Title: Homo sapiens CDIN1, CDAN1-interacting nuclease 1

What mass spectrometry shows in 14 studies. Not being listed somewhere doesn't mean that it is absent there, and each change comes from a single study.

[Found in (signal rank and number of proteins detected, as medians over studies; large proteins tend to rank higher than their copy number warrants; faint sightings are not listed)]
- PANC-1 cells — no. 3200 of 8400 (1 study)
- K562 cells — no. 4100 of 6900 (3 studies, 3600 to 4400)
- PC-3 cells — no. 5800 of 9000 (1 study)
- IMR-90 cells — no. 5800 of 8500 (1 study)
- HEK293 cells — no. 6300 of 9800 (2 studies, 6100 to 6500)
- 1321N1 cells — no. 7100 of 11000 (1 study)
- LS180 cells — no. 7400 of 11000 (1 study)

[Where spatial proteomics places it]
- cytosol — HEK293 cells

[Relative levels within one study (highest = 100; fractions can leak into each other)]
- SK-BR-3 cells 100, HCC70 cells 80, HCC1954 cells 75, HCC1937 cells 74, down to BT-549 cells 55
- A3 cells 100, KARPAS-45 cells 93, HPB-ALL cells 81, ALL-PO cells 74, down to CCRF-HSB-2 cells 31

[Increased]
- human iPSC-derived cardiomyocytes | day 60 vs day 5 of maturation, cTnC D65A mutant | 3.8-fold (n=3)
- human SH-SY5Y neuroblastoma cells | differentiation for 10 days vs undifferentiated, wild type | quantified only in WT differentiated 10 (n=3)

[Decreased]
- total lysate of human IMR90 lung fibroblasts | replicative senescent vs proliferative | 1.6-fold (n=4)
- proliferative early-passage human IMR90 lung fibroblasts | DMAG-17 (3 days) vs untreated | 1.6-fold (n=3)
- human PC3 cells | compound T (48 h) vs DMSO | 1.5-fold (n=3)

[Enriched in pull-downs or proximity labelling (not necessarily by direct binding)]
- APEX2 proximity-labelling streptavidin pull-downs from human U2OS Flp-In T-REx cells expressing mitochondria-anchored FRB-FIS1 | APEX2-ULK1 wild type vs APEX2 alone, both tethered to mitochondria | quantified only in ULK1 wild-type (n=3)